## UDP-glucose 4-epimerase (Tc00.1047053506811.190), Trypanosoma cruzi

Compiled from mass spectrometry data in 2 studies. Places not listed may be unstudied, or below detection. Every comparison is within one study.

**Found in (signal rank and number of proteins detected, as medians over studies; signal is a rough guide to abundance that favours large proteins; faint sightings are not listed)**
• epimastigotes: rank 920 of 7500 (1 study)
• trypomastigotes: rank 880 of 3400 (1 study)
• amastigotes: rank 1200 of 4700 (1 study)
• cultured cells: rank 950 of 1900 (1 study)
• cultured cells: rank 1300 of 1900 (1 study)